**Os06g0687700, CCT-eta, Oryza sativa**

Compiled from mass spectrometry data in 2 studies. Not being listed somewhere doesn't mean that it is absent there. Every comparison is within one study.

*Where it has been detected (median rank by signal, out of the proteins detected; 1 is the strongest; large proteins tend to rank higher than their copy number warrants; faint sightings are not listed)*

shoot (Oryza sativa with Rhizoctonia solani)  #630 of 4300 (1 study)
shoot  #650 of 4300 (1 study)
seedling  #1000 of 4200 (1 study)

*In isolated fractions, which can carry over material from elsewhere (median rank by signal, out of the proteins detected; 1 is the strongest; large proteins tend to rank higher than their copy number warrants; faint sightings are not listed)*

shoot, extracellular vesicles  #680 of 3900 (1 study)
shoot, extracellular vesicles (Oryza sativa with Rhizoctonia solani)  #720 of 3300 (1 study)